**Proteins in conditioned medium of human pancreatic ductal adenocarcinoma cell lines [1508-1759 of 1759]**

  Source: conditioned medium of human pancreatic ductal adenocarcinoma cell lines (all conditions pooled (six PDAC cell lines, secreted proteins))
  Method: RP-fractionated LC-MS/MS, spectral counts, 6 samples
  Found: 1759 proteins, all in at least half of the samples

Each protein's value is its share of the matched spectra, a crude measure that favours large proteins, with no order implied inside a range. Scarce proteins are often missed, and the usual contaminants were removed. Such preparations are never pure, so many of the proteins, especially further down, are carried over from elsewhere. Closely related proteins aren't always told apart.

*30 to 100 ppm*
Gene	Accession	Protein	Usual location
ACADM	P11310	Medium-chain specific acyl-CoA dehydrogenase, mitochondrial	mitochondrion
AFAP1L2	Q8N4X5	Actin filament-associated protein 1-like 2	cytoplasm
ANTXR2	P58335	Anthrax toxin receptor 2	cell membrane and endoplasmic reticulum
ARPC3	O15145	Actin-related protein 2/3 complex subunit 3	cytoplasm and cytoskeleton
ATF6B	Q99941	Cyclic AMP-dependent transcription factor ATF-6 beta	endoplasmic reticulum and nucleus
ATP6V1G1	O75348	V-type proton ATPase subunit G 1	apical cell membrane
B4GALT5	O43286	Beta-1,4-galactosyltransferase 5	Golgi
BCCIP	Q9P287	BRCA2 and CDKN1A-interacting protein	nucleus and cytoplasm
CAVIN1	Q6NZI2	Caveolae-associated protein 1	membrane and caveola
COL5A1	P20908	Collagen alpha-1(V) chain	secreted and extracellular space
CPD	O75976	Carboxypeptidase D	cell membrane
DPYSL3	Q14195	Dihydropyrimidinase-related protein 3	cytoplasm and cell projection
ELMO2	Q96JJ3	Engulfment and cell motility protein 2	cytoplasm and cytosol
ELOB	Q15370	Elongin-B	nucleus
EMP3	P54852	Epithelial membrane protein 3	membrane
EPHA6	Q9UF33	Ephrin type-A receptor 6	membrane
EPHX1	P07099	Epoxide hydrolase 1	microsome membrane and endoplasmic reticulum
EXTL2	Q9UBQ6	Exostosin-like 2	endoplasmic reticulum and secreted
FZD6	O60353	Frizzled-6	membrane and cell membrane
GCHFR	P30047	GTP cyclohydrolase 1 feedback regulatory protein	nucleus and cytoplasm
GLTP	Q9NZD2	Glycolipid transfer protein	cytoplasm
GNPAT	O15228	Dihydroxyacetone phosphate acyltransferase	peroxisome
GRPEL1	Q9HAV7	GrpE protein homolog 1, mitochondrial	mitochondrion
HNRNPUL1	Q9BUJ2	Heterogeneous nuclear ribonucleoprotein U-like protein 1	nucleus
HTRA1	Q92743	Serine protease HTRA1	cell membrane and secreted
LPCAT2	Q7L5N7	Lysophosphatidylcholine acyltransferase 2	endoplasmic reticulum and Golgi
MAPK1	P28482	Mitogen-activated protein kinase 1	cytoplasm and cytoskeleton
MBTPS1	Q14703	Membrane-bound transcription factor site-1 protease	endoplasmic reticulum and Golgi
MGAT5	Q09328	Alpha-1,6-mannosylglycoprotein 6-beta-N-acetylglucosaminyltransferase A	Golgi and secreted
MICA	Q29983	MHC class I polypeptide-related sequence A	cell membrane and cytoplasm
MTCH1	Q9NZJ7	Mitochondrial carrier homolog 1	mitochondrion
NME2P1	O60361	Putative nucleoside diphosphate kinase	
NUDT9	Q9BW91	ADP-ribose pyrophosphatase, mitochondrial	mitochondrion
PBDC1	Q9BVG4	Protein PBDC1	
PCNP	Q8WW12	PEST proteolytic signal-containing nuclear protein	nucleus
PDLIM7	Q9NR12	PDZ and LIM domain protein 7	cytoplasm and cytoskeleton
PEA15	Q15121	Astrocytic phosphoprotein PEA-15	cytoplasm
PEX19	P40855	Peroxisomal biogenesis factor 19	cytoplasm and peroxisome
PIN1	Q13526	Peptidyl-prolyl cis-trans isomerase NIMA-interacting 1	nucleus and cytoplasm
PIR	O00625	Pirin	nucleus and cytoplasm
PPA2	Q9H2U2	Inorganic pyrophosphatase 2, mitochondrial	mitochondrion
RAP1GDS1	P52306	Rap1 GTPase-GDP dissociation stimulator 1	cytoplasm and cytosol
RPS16	P62249	Small ribosomal subunit protein uS9	cytoplasm and nucleus
SF3B6	Q9Y3B4	Splicing factor 3B subunit 6	nucleus
SHISA5	Q8N114	Protein shisa-5	endoplasmic reticulum and nucleus
SLC12A7	Q9Y666	Solute carrier family 12 member 7	cell membrane
SLC44A2	Q8IWA5	Choline transporter-like protein 2	cell membrane and mitochondrion
STS	P08842	Steryl-sulfatase	cytoplasmic vesicle and secretory vesicle
STT3B	Q8TCJ2	Dolichyl-diphosphooligosaccharide--protein glycosyltransferase subunit STT3B	endoplasmic reticulum
STX5	Q13190	Syntaxin-5	endoplasmic reticulum and Golgi
SYNE1	Q8NF91	Nesprin-1	nucleus and cytoplasm
U2SURP	O15042	U2 snRNP-associated SURP motif-containing protein	nucleus
VAMP3	Q15836	Vesicle-associated membrane protein 3	early endosome membrane and recycling endosome membrane
VEGFC	P49767	Vascular endothelial growth factor C	secreted
VSTM2L	Q96N03	V-set and transmembrane domain-containing protein 2-like protein	

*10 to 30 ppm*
Symbol	Accession	Protein name	Usual location
ABCF1	Q8NE71	ATP-binding cassette sub-family F member 1	cytoplasm and nucleus
ABHD11	Q8NFV4	sn-1-specific diacylglycerol lipase ABHD11	mitochondrion
ACOT7	O00154	Cytosolic acyl coenzyme A thioester hydrolase	cytoplasm and cytosol
ACP6	Q9NPH0	Lysophosphatidic acid phosphatase type 6	mitochondrion
ACY1	Q03154	Aminoacylase-1	cytoplasm
ADIRF	Q15847	Adipogenesis regulatory factor	nucleus
AIMP2	Q13155	Aminoacyl tRNA synthase complex-interacting multifunctional protein 2	cytoplasm and cytosol
AKAP8	O43823	A-kinase anchor protein 8	nucleus and nucleolus
ALDH16A1	Q8IZ83	Aldehyde dehydrogenase family 16 member A1	
ALDH1A2	O94788	Retinal dehydrogenase 2	cytoplasm
ALDH9A1	P49189	4-trimethylaminobutyraldehyde dehydrogenase	cytoplasm and cytosol
ALG3	Q92685	Dol-P-Man:Man(5)GlcNAc(2)-PP-Dol alpha-1,3-mannosyltransferase	endoplasmic reticulum
ALG9	Q9H6U8	Alpha-1,2-mannosyltransferase ALG9	endoplasmic reticulum
ANG	P03950	Angiogenin	secreted and nucleus
AP1G1	O43747	AP-1 complex subunit gamma-1	Golgi and cytoplasmic vesicle
AP3B1	O00203	AP-3 complex subunit beta-1	cytoplasmic vesicle and clathrin-coated vesicle membrane
ARFIP1	P53367	Arfaptin-1	Golgi
ATP5IF1	Q9UII2	ATPase inhibitor, mitochondrial	mitochondrion
BCAT2	O15382	Branched-chain-amino-acid aminotransferase, mitochondrial	mitochondrion
BCR	P11274	Breakpoint cluster region protein	postsynaptic density and cell projection
BTF3	P20290	Transcription factor BTF3	cytoplasm and nucleus
BUD31	P41223	Protein BUD31 homolog	nucleus
BYSL	Q13895	Bystin	cytoplasm and nucleus
CD320	Q9NPF0	CD320 antigen	cell membrane
CERS2	Q96G23	Ceramide synthase 2	endoplasmic reticulum
CHMP4B	Q9H444	Charged multivesicular body protein 4b	cytoplasm and cytosol
CLDN1	O95832	Claudin-1	cell junction and tight junction
CLIP1	P30622	CAP-Gly domain-containing linker protein 1	cytoplasm and cytoskeleton
CLN5	A0A1B0GV94	Isoform of O75503, Ceroid-lipofuscinosis neuronal protein 5	
CLUH	O75153	Clustered mitochondria protein homolog	cytoplasm and cytoplasmic granule
CNNM3	Q8NE01	Metal transporter CNNM3	cell membrane
CSF2RA	P15509	Granulocyte-macrophage colony-stimulating factor receptor subunit alpha	cell membrane and secreted
CSTF2	P33240	Cleavage stimulation factor subunit 2	nucleus
CSTF3	Q12996	Cleavage stimulation factor subunit 3	nucleus
CUL1	Q13616	Cullin-1	
DERA	Q9Y315	Deoxyribose-phosphate aldolase	cytoplasm and cytoplasmic granule
DNPEP	Q9ULA0	Aspartyl aminopeptidase	cytoplasm
DPP7	Q9UHL4	Dipeptidyl peptidase 2	lysosome and cytoplasmic vesicle
DPP9	Q86TI2	Dipeptidyl peptidase 9	cytoplasm and cytosol
DYNC1LI2	O43237	Cytoplasmic dynein 1 light intermediate chain 2	cytoplasm and cytoskeleton
EBP	Q15125	3-beta-hydroxysteroid-Delta(8),Delta(7)-isomerase	endoplasmic reticulum and nucleus
ECE1	P42892	Endothelin-converting enzyme 1	cell membrane
EHD2	Q9NZN4	EH domain-containing protein 2	cell membrane and membrane
EIF4G3	O43432	Eukaryotic translation initiation factor 4 gamma 3	
EIF4H	Q15056	Eukaryotic translation initiation factor 4H	cytoplasm and perinuclear region
ENAH	Q8N8S7	Protein enabled homolog	cytoplasm and cytoskeleton
EPB41L1	Q9H4G0	Band 4.1-like protein 1	cytoplasm and cytoskeleton
ERBIN	Q96RT1	Erbin	cell junction and hemidesmosome
FAM98B	Q52LJ0	Protein FAM98B	nucleus and cytoplasm
FBL	P22087	rRNA 2'-O-methyltransferase fibrillarin	nucleus and nucleolus
FBN1	P35555	Fibrillin-1	secreted and extracellular space
FHL2	Q14192	Four and a half LIM domains protein 2	cytoplasm and nucleus
FHL3	Q13643	Four and a half LIM domains protein 3	nucleus and cytoplasm
GIPC1	O14908	PDZ domain-containing protein GIPC1	cytoplasm and membrane
GNPNAT1	Q96EK6	Glucosamine 6-phosphate N-acetyltransferase	Golgi and endosome membrane
GPAA1	O43292	GPI-anchor transamidase component GPAA1	endoplasmic reticulum
GPR180	Q86V85	Integral membrane protein GPR180	membrane
GSDMB	Q8TAX9	Gasdermin-B	cytoplasm and cell membrane
GTF2F1	P35269	General transcription factor IIF subunit 1	nucleus
HADH	Q16836	Hydroxyacyl-coenzyme A dehydrogenase, mitochondrial	mitochondrion
HADHB	P55084	Trifunctional enzyme subunit beta, mitochondrial	mitochondrion and endoplasmic reticulum
HAT1	O14929	Histone acetyltransferase type B catalytic subunit	nucleus and mitochondrion
HCFC1	P51610	Host cell factor 1	cytoplasm and nucleus
HGS	O14964	Hepatocyte growth factor-regulated tyrosine kinase substrate	cytoplasm and early endosome membrane
HSD17B10	Q99714	3-hydroxyacyl-CoA dehydrogenase type-2	mitochondrion
HSDL2	Q6YN16	Hydroxysteroid dehydrogenase-like protein 2	peroxisome and mitochondrion
HSPA4L	O95757	Heat shock 70 kDa protein 4L	cytoplasm and nucleus
IDE	P14735	Insulin-degrading enzyme	cytoplasm and cytosol
IFI27	P40305	Interferon alpha-inducible protein 27, mitochondrial	mitochondrion and nucleus
IFI30	P13284	Gamma-interferon-inducible lysosomal thiol reductase	secreted and lysosome
IFIT2	P09913	Interferon-induced protein with tetratricopeptide repeats 2	cytoplasm and endoplasmic reticulum
IGF1R	P08069	Insulin-like growth factor 1 receptor	cell membrane
IGF2	P01344	Insulin-like growth factor 2	secreted
IGF2BP3	O00425	Insulin-like growth factor 2 mRNA-binding protein 3	nucleus and cytoplasm
IL1RAP	Q9NPH3	Interleukin-1 receptor accessory protein	cell membrane and secreted
KATNIP	O60303	Katanin-interacting protein	cytoplasm and cytoskeleton
KCNMA1	Q12791	Calcium-activated potassium channel subunit alpha-1	cell membrane
KIF11	P52732	Kinesin-like protein KIF11	cytoplasm and cytoskeleton
KLK5	Q9Y337	Kallikrein-5	secreted
KYAT3	Q6YP21	Kynurenine--oxoglutarate transaminase 3	
LRP11	Q86VZ4	Low-density lipoprotein receptor-related protein 11	membrane
LYAR	Q9NX58	Cell growth-regulating nucleolar protein	nucleus and nucleolus
MAT2A	P31153	S-adenosylmethionine synthase isoform type-2	
MCM2	P49736	DNA replication licensing factor MCM2	nucleus and chromosome
MIA3	Q5JRA6	Transport and Golgi organization protein 1 homolog	endoplasmic reticulum
MOB1B	Q7L9L4	MOB kinase activator 1B	cytoplasm and nucleus
MOGS	Q13724	Mannosyl-oligosaccharide glucosidase	endoplasmic reticulum
MPRIP	Q6WCQ1	Myosin phosphatase Rho-interacting protein	cytoplasm and cytoskeleton
MT-ND1	P03886	NADH-ubiquinone oxidoreductase chain 1	mitochondrion
MYG1	Q9HB07	MYG1 exonuclease	nucleus and nucleoplasm
MYO1E	Q12965	Unconventional myosin-Ie	cytoplasm and cytoskeleton
MYO6	Q9UM54	Unconventional myosin-VI	Golgi and nucleus
NAPA	P54920	Alpha-soluble NSF attachment protein	cell membrane
NECTIN4	Q96NY8	Nectin-4	cell membrane and cell junction
NELFB	Q8WX92	Negative elongation factor B	nucleus
NIF3L1	Q9GZT8	NIF3-like protein 1	cytoplasm and nucleus
NLN	Q9BYT8	Neurolysin, mitochondrial	mitochondrion and cytoplasm
NNMT	P40261	Nicotinamide N-methyltransferase	cytoplasm
NOG	Q13253	Noggin	secreted
NOP58	Q9Y2X3	Nucleolar protein 58	nucleus and nucleolus
NOTCH2	Q04721	Neurogenic locus notch homolog protein 2	cell membrane and nucleus
NPTN	Q9Y639	Neuroplastin	cell membrane and postsynaptic density
NSF	P46459	Vesicle-fusing ATPase	cytoplasm
NT5C3A	Q9H0P0	Cytosolic 5'-nucleotidase 3A	cytoplasm and endoplasmic reticulum
NTN4	Q9HB63	Netrin-4	secreted and extracellular space
NUFIP2	Q7Z417	FMR1-interacting protein NUFIP2	nucleus and cytoplasm
NUP214	P35658	Nuclear pore complex protein Nup214	nucleus and nuclear pore complex
NUP50	Q9UKX7	Nuclear pore complex protein Nup50	nucleus and nuclear pore complex
NUP85	Q9BW27	Nuclear pore complex protein Nup85	nucleus and nuclear pore complex
OGDH	Q02218	2-oxoglutarate dehydrogenase complex component E1	mitochondrion and nucleus
OPA1	O60313	Dynamin-like GTPase OPA1, mitochondrial	mitochondrion
OTUD6B	Q8N6M0	Deubiquitinase OTUD6B	
PAFAH1B3	Q15102	Platelet-activating factor acetylhydrolase IB subunit alpha1	cytoplasm
PARP14	Q460N5	Protein mono-ADP-ribosyltransferase PARP14	nucleus and cytoplasm
PARVA	Q9NVD7	Alpha-parvin	cell junction and focal adhesion
PAWR	Q96IZ0	PRKC apoptosis WT1 regulator protein	cytoplasm and nucleus
PCSK6	P29122	Proprotein convertase subtilisin/kexin type 6	secreted and endoplasmic reticulum
PDGFB	P01127	Platelet-derived growth factor subunit B	secreted
PDGFC	Q9NRA1	Platelet-derived growth factor C	cytoplasm and cytosol
PHAX	Q9H814	Phosphorylated adapter RNA export protein	nucleus and nucleoplasm
PIK3IP1	Q96FE7	Phosphoinositide-3-kinase-interacting protein 1	cell membrane
POLR1G	O15446	DNA-directed RNA polymerase I subunit RPA34	nucleus and nucleolus
PPIL3	Q9H2H8	Peptidyl-prolyl cis-trans isomerase-like 3	
PPP1R10	Q96QC0	Serine/threonine-protein phosphatase 1 regulatory subunit 10	nucleus and chromosome
PPP1R18	Q6NYC8	Phostensin	cytoplasm and cytoskeleton
PPP4R2	Q9NY27	Serine/threonine-protein phosphatase 4 regulatory subunit 2	cytoplasm and cytoskeleton
PPP6R3	Q5H9R7	Serine/threonine-protein phosphatase 6 regulatory subunit 3	cytoplasm and nucleus
PROM2	Q8N271	Prominin-2	apical cell membrane and basolateral cell membrane
PSIP1	O75475	PC4 and SFRS1-interacting protein	nucleus
PSMB10	P40306	Proteasome subunit beta type-10	cytoplasm and nucleus
PSMB8	P28062	Proteasome subunit beta type-8	cytoplasm and nucleus
PSMB9	P28065	Proteasome subunit beta type-9	cytoplasm and nucleus
PSMC1	P62191	26S proteasome regulatory subunit 4	cytoplasm and nucleus
PSMD14	O00487	26S proteasome non-ATPase regulatory subunit 14	
PSPH	P78330	Phosphoserine phosphatase	cytoplasm and cytosol
PTPN12	Q05209	Tyrosine-protein phosphatase non-receptor type 12	cytoplasm and cell junction
PYCARD	Q9ULZ3	Apoptosis-associated speck-like protein containing a CARD	cytoplasm and inflammasome
QPRT	Q15274	Nicotinate-nucleotide pyrophosphorylase [carboxylating]	
RAB34	Q9BZG1	Ras-related protein Rab-34	cytoplasm and Golgi
RAB5B	P61020	Ras-related protein Rab-5B	cell membrane and early endosome membrane
RBM25	P49756	RNA-binding protein 25	nucleus and cytoplasm
REEP6	Q96HR9	Receptor expression-enhancing protein 6	endoplasmic reticulum and cytoplasmic vesicle
RHBDD2	Q6NTF9	Rhomboid domain-containing protein 2	Golgi
RNASE4	P34096	Ribonuclease 4	secreted
RPL24	P83731	Large ribosomal subunit protein eL24	cytoplasm
RPS15	P62841	Small ribosomal subunit protein uS19	cytoplasm
RPS20	P60866	Small ribosomal subunit protein uS10	cytoplasm
RPS23	P62266	Small ribosomal subunit protein uS12	cytoplasm and cytosol
RRAS	P10301	Ras-related protein R-Ras	cell membrane
RRP12	Q5JTH9	RRP12-like protein	nucleus and nucleolus
RSL1D1	O76021	Ribosomal L1 domain-containing protein 1	nucleus and nucleolus
RTF1	Q92541	RNA polymerase-associated protein RTF1 homolog	nucleus and nucleoplasm
RUVBL1	Q9Y265	RuvB-like 1	nucleus and nucleoplasm
SAMHD1	Q9Y3Z3	Deoxynucleoside triphosphate triphosphohydrolase SAMHD1	nucleus and chromosome
SARS2	Q9NP81	Serine--tRNA ligase, mitochondrial	mitochondrion
SCAF11	Q99590	Protein SCAF11	nucleus
SCAMP2	O15127	Secretory carrier-associated membrane protein 2	Golgi and recycling endosome membrane
SEC16A	O15027	Protein transport protein Sec16A	endoplasmic reticulum and Golgi
SEC24B	O95487	Protein transport protein Sec24B	cytoplasmic vesicle and copii-coated vesicle membrane
SEPTIN7	Q16181	Septin-7	cytoplasm and chromosome
SGCE	O43556	Epsilon-sarcoglycan	cell membrane and sarcolemma
SGPL1	O95470	Sphingosine-1-phosphate lyase 1	endoplasmic reticulum
SHMT2	P34897	Serine hydroxymethyltransferase, mitochondrial	mitochondrion and cytoplasm
SLC25A13	Q9UJS0	Electrogenic aspartate/glutamate antiporter SLC25A13, mitochondrial	mitochondrion
SLC25A6	P12236	ADP/ATP translocase 3	mitochondrion and membrane
SLC30A7	Q8NEW0	Zinc transporter 7	Golgi and cytoplasmic vesicle
SLC67A1	Q96BI1	Solute carrier family 67 member A1	apical cell membrane
SMAP	O00193	Small acidic protein	
SNRPA1	P09661	U2 small nuclear ribonucleoprotein A'	nucleus
SNW1	Q13573	SNW domain-containing protein 1	nucleus
SP1	P08047	Transcription factor Sp1	nucleus and cytoplasm
SPTLC1	O15269	Serine palmitoyltransferase 1	endoplasmic reticulum
SQOR	Q9Y6N5	Sulfide:quinone oxidoreductase, mitochondrial	mitochondrion
SQSTM1	Q13501	Sequestosome-1	cytoplasmic vesicle and autophagosome
STAM	Q92783	Signal transducing adapter molecule 1	cytoplasm and early endosome membrane
STEAP3	Q658P3	Metalloreductase STEAP3	endosome membrane
STK39	Q9UEW8	STE20/SPS1-related proline-alanine-rich protein kinase	cytoplasm and nucleus
STX3	Q13277	Syntaxin-3	apical cell membrane and nucleus
SUMF2	Q8NBJ7	Inactive C-alpha-formylglycine-generating enzyme 2	endoplasmic reticulum
TCEA1	P23193	Transcription elongation factor A protein 1	nucleus
TCEAL3	Q969E4	Transcription elongation factor A protein-like 3	nucleus
TCERG1	O14776	Transcription elongation regulator 1	nucleus
THOP1	P52888	Thimet oligopeptidase	cytoplasm
TIMM8A	O60220	Mitochondrial import inner membrane translocase subunit Tim8 A	mitochondrion
TK1	P04183	Thymidine kinase, cytosolic	cytoplasm
TM7SF2	O76062	Delta(14)-sterol reductase TM7SF2	microsome membrane and endoplasmic reticulum
TMEM109	Q9BVC6	Voltage-gated monoatomic cation channel TMEM109	nucleus and endoplasmic reticulum
TMEM205	Q6UW68	Transmembrane protein 205	membrane
TNFAIP2	Q03169	Tumor necrosis factor alpha-induced protein 2	
TOR1AIP1	Q5JTV8	Torsin-1A-interacting protein 1	nucleus
TP53BP1	Q12888	TP53-binding protein 1	nucleus and chromosome
TP53I11	O14683	Tumor protein p53-inducible protein 11	membrane
TRAM1	Q15629	Translocating chain-associated membrane protein 1	endoplasmic reticulum
TTLL12	Q14166	Tubulin--tyrosine ligase-like protein 12	cytoplasm and midbody
UBA5	Q9GZZ9	Ubiquitin-like modifier-activating enzyme 5	cytoplasm and nucleus
UBR4	Q5T4S7	E3 ubiquitin-protein ligase UBR4	cytoplasm and cytoskeleton
WLS	Q5T9L3	Protein wntless homolog	Golgi and cytoplasmic vesicle membrane